Title: Sectm1a, Secreted and transmembrane protein 1A in Mus musculus

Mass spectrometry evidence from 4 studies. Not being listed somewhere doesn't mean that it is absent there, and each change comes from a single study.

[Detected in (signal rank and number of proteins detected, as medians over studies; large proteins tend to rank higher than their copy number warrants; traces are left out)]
• urine; #120 of 640 (3 studies, 79 to 800)

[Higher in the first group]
• back skin of adult mice; anti-IL-17RA antibody vs vehicle gel, both with imiquimod: 1.8× (n=6)

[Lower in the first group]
• back skin of adult mice; imiquimod with vehicle gel vs vehicle gel only: 2.1× (n=6)